GRIP domain-containing protein C119.12 (SPBC119.12) in Schizosaccharomyces pombe [O42903]

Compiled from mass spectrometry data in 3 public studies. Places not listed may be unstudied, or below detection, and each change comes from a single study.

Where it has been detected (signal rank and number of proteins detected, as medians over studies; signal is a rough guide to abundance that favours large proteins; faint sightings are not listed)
- cultured cells: rank 1400 of 3000 (2 studies, 1100 to 1700)

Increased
- phosphate-free medium for 8 h vs before starvation, in Schizosaccharomyces pombe whole-cell lysates: 1.3×
- phosphate-free medium for 12 h vs before starvation, in Schizosaccharomyces pombe whole-cell lysates: 1.5×
- phosphate-free medium for 24 h vs before starvation, in Schizosaccharomyces pombe whole-cell lysates: 1.5×